# Glycine max GLYMA_18G076600 FAS1 domain-containing protein

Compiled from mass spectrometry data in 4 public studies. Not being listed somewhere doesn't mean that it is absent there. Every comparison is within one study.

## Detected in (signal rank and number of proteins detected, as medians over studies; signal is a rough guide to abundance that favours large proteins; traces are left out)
root	#1300 of 5500 (1 study)
tofu	#790 of 1300 (1 study)
alternative protein food	#2100 of 4300 (1 study)
leaf	#4200 of 7200 (1 study)